aqp-8 (AQuaPorin or aquaglyceroporin related), Caenorhabditis elegans

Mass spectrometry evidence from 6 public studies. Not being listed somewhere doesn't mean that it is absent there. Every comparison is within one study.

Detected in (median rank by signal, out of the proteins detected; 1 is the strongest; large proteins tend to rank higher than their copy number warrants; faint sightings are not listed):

* whole organism  #2200 of 5200 (2 studies, 2100 to 2200)
* whole animal  #2600 of 5500 (2 studies, 2400 to 2900)
* young adult  #3000 of 5400 (1 study)

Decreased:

* whole L1 larvae of Caenorhabditis elegans (wild type N2); UV-B (60 mJ/cm2, 6 h) vs mock treatment: 4.6× (n=5)
* whole L1 larvae of Caenorhabditis elegans lin-52(n771) mutants; UV-B (60 mJ/cm2, 6 h) vs mock treatment: 4.5× (n=5)